## Bacteroides thetaiotaomicron BT_0347 Transketolase

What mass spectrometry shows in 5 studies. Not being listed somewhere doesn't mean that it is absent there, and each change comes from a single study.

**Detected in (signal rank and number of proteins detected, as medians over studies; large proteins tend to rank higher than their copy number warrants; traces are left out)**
cultured cells (Bacteroides thetaiotaomicron with Agathobacter rectalis); rank 120 of 2000 (1 study)
cultured cells; rank 140 of 1900 (4 studies, 19 to 280)

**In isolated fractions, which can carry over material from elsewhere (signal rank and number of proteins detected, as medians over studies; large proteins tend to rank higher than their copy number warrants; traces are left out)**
cultured cells, membranes; rank 710 of 3200 (1 study)